## Plasma lipids of rats fed a waxy amylopectin starch control diet, positive-ion LC-MS

Rats were fed a control diet whose starch was waxy corn starch, made almost entirely of amylopectin and readily digested in the small intestine. Blood was taken by heart puncture, and plasma lipids were profiled by reversed-phase LC-MS in positive ion mode.

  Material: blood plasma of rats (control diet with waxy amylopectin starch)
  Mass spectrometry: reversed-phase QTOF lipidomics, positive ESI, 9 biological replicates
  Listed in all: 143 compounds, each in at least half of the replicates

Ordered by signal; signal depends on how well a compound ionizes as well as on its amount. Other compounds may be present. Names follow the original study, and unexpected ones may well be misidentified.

| name | found in |
| --- | --- |
| TG 52:2 | 9/9 |
| PC 34:2 | 9/9 |
| PC 38:6 | 9/9 |
| TG 52:4 | 9/9 |
| PC 38:5 | 9/9 |
| LPC 18:0 | 9/9 |
| LPC 16:0 | 9/9 |
| TG 54:5 | 9/9 |
| TG 54:6 | 9/9 |
| PC 36:2 | 9/9 |
| TG 54:4 | 9/9 |
| TG 50:2 | 9/9 |
| LPC 20:4 | 9/9 |
| PC 38:3 | 9/9 |
| PC 40:6 | 9/9 |
| SM 34:1;O2 | 9/9 |
| PC 36:3 | 9/9 |
| TG 56:6 | 9/9 |
| TG 50:3 | 9/9 |
| TG 56:7 | 9/9 |
| TG 50:1 | 9/9 |
| PC 36:1 | 9/9 |
| SM 42:2;O2 | 9/9 |
| PC 40:5 | 9/9 |
| LPC 18:1 | 9/9 |
| PC 40:7 | 9/9 |
| LPC 18:2 | 9/9 |
| TG 52:3 | 9/9 |
| TG 52:5 | 9/9 |
| SM 42:1;O2 | 9/9 |
| PC 32:0 | 9/9 |
| PC 32:1 | 9/9 |
| PC 40:8 | 9/9 |
| TG 56:5 | 9/9 |
| TG 58:9 | 9/9 |
| PC 37:4 | 9/9 |
| TG 56:8 | 9/9 |
| PC 36:5 | 9/9 |
| SM 40:1;O2 | 9/9 |
| PC 34:0 | 9/9 |
| TG 58:10 | 9/9 |
| SM 42:3;O2 | 9/9 |
| TG 58:8 | 9/9 |
| PC P-36:4 or PC O-36:5 | 9/9 |
| TG 50:4 | 9/9 |
| SM 36:1;O2 | 9/9 |
| SM 41:1;O2 | 9/9 |
| PC P-34:0 or PC O-34:1 | 9/9 |
| TG 51:3 | 9/9 |
| SM 34:2;O2 | 9/9 |
| PC 34:3 | 9/9 |
| TG 52:6 | 9/9 |
| TG 51:2 | 9/9 |
| PC 34:4 | 9/9 |
| SM 36:2;O2 | 9/9 |
| TG 56:3 | 9/9 |
| CE 18:2 | 9/9 |
| SM 40:2;O2 | 9/9 |
| PC P-38:3 or PC O-38:4 | 9/9 |
| LPC 22:6 | 9/9 |
| SM 43:1;O2 | 9/9 |
| TG 53:3 | 9/9 |
| TG 58:6 | 9/9 |
| PC O-32:0 | 9/9 |
| LPC 16:1 | 9/9 |
| Cer 42:1;O2 | 9/9 |
| TG 53:4 | 9/9 |
| LPC 22:5 | 9/9 |
| PC 32:2 | 9/9 |
| PC 35:2 | 9/9 |
| CE 22:6 | 9/9 |
| PC 35:4 | 9/9 |
| TG 48:3 | 9/9 |
| TG 49:2 | 9/9 |
| CE 18:1 | 9/9 |
| PC 38:2 | 9/9 |
| SM 38:1;O2 | 9/9 |
| CAR 16:0 | 9/9 |
| CE 20:3 | 9/9 |
| TG 49:1 | 9/9 |
| CAR 18:1 | 9/9 |
| TG 46:1 | 9/9 |
| TG 51:4 | 9/9 |
| PC 33:2 | 9/9 |
| PC 33:1 | 9/9 |
| PC 38:7 | 9/9 |
| PC 37:2 | 9/9 |
| TG 58:2 | 9/9 |
| TG 54:1 | 9/9 |
| SM 32:1;O2 | 9/9 |
| LPC 20:1 | 9/9 |
| PC P-34:1 or PC O-34:2 | 9/9 |
| DG 36:3 | 9/9 |
| LPC 20:0 | 9/9 |
| TG 56:2 | 9/9 |
| Cer 42:2;O2 | 9/9 |
| SM 33:1;O2 | 9/9 |
| PC 35:1 | 9/9 |
| TG 56:1 | 9/9 |
| TG 55:3 | 9/9 |
| SM 41:2;O2 | 9/9 |
| PC P-40:4 or PC O-40:5 | 9/9 |
| TG 51:1 | 9/9 |
| TG 60:2 | 9/9 |
| DG 38:6 | 9/9 |
| TG 58:3 | 9/9 |
| LPC 14:0 | 9/9 |
| LPC 22:4 | 9/9 |
| TG 58:1 | 9/9 |
| PC 31:0 | 9/9 |
| LPC O-16:0 | 9/9 |
| LPC 15:0 | 9/9 |
| LPC P-18:0 or LPC O-18:1 | 9/9 |
| TG 54:8 | 9/9 |
| PE P-36:4 or PE O-36:5 | 9/9 |
| PC P-40:3 or PC O-40:4 | 9/9 |
| PC P-36:1 or PC O-36:2 | 9/9 |
| DG 38:5 | 9/9 |
| PC 42:5 | 9/9 |
| PE P-38:4 or PE O-38:5 | 9/9 |
| PC 42:6 | 9/9 |
| PC P-34:2 or PC O-34:3 | 9/9 |
| SM 44:2;O2 | 9/9 |
| LPC 20:2 | 9/9 |
| CAR 18:0 | 9/9 |
| TG 55:2 | 7/9 |
| SM 43:2;O2 | 9/9 |
| PC P-42:4 or PC O-42:5 | 9/9 |
| TG 46:2 | 9/9 |
| DG 36:2 | 9/9 |
| CAR 18:2 | 9/9 |
| PC 37:6 | 9/9 |
| PC 35:3 | 9/9 |
| Cer 40:1;O2 | 8/9 |
| TG 49:3 | 9/9 |
| Cer 18:1;O2/23:0 | 8/9 |
| SM 39:1;O2 | 8/9 |
| TG 53:1 | 7/9 |
| TG 49:0 | 8/9 |
| DG 36:4 | 7/9 |
| LPC P-16:0 or LPC O-16:1 | 8/9 |
| PC P-42:5 or PC O-42:6 | 8/9 |
| TG 55:1 | 6/9 |

Triacylglycerols, phosphatidylcholines, lysophosphatidylcholines and sphingomyelins make up the most intense signals, as is typical of plasma lipoproteins.